**Rattus norvegicus CatL (Cathepsin L)**

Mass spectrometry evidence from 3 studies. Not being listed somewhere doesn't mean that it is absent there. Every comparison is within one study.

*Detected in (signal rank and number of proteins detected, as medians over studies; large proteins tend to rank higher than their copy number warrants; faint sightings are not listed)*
• hippocampus [rank 2700 of 4000 (1 study)]
• R28 cells [rank 2900 of 4200 (1 study)]

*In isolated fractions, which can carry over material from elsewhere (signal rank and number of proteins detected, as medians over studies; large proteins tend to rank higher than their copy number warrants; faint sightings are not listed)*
• L6 myoblasts, membranes [rank 1000 of 6200 (1 study)]

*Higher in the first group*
• 1 day of differentiation vs undifferentiated myoblasts, in membrane-enriched fraction of rat L6 myoblast cell line differentiated into myotubes: 1.6x (n=3)